Title: At5g16930, AAA-type ATPase family protein, Arabidopsis thaliana [AT5G16930]

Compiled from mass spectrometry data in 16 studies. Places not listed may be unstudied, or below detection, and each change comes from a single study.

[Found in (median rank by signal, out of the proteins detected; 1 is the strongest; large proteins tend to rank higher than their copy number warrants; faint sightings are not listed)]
root — #900 of 7600 (3 studies, 820 to 2900)
cultured cells — #1300 of 3500 (3 studies, 1000 to 1400)
cell suspension culture — #1500 of 4800 (1 study)
rosette — #2100 of 4600 (2 studies, 2000 to 2200)
mature pollen — #2000 of 3700 (1 study)
seed — #3000 of 7800 (1 study)

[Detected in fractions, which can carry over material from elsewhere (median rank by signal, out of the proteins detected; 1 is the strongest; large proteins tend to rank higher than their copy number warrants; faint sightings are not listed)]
root, plasma membrane — #790 of 4800 (1 study)
seed, polysomes — #1500 of 5300 (1 study)

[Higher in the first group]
ciaf1-1 mutant vs wild type Col-0 — leaves of mature rosette of Arabidopsis thaliana — 1.5× (n=2)
var1-1 mutant vs wild type, under cold stress at 12 °C — whole Arabidopsis thaliana plants — 2.2× (n=3)

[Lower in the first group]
pNHP1 line vs wild type — leaves of 28-day-old Arabidopsis thaliana plants — 1.9× (n=3)
pNHP2 line vs wild type — leaves of 28-day-old Arabidopsis thaliana plants — 2.2× (n=3)